**Chlorocebus sabaeus CDK12 (Cyclin dependent kinase 12)**

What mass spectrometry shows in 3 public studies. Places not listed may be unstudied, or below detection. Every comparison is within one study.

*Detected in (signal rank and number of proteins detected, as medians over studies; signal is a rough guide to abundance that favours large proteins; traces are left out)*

  Vero E6 cells (Chlorocebus sabaeus with Severe acute respiratory syndrome coronavirus 2) | #2500 of 5200 (2 studies, 2300 to 2700)
  Vero E6 cells | #2800 of 5100 (2 studies, 2700 to 2900)
  COS-7 cells | #5100 of 7900 (1 study)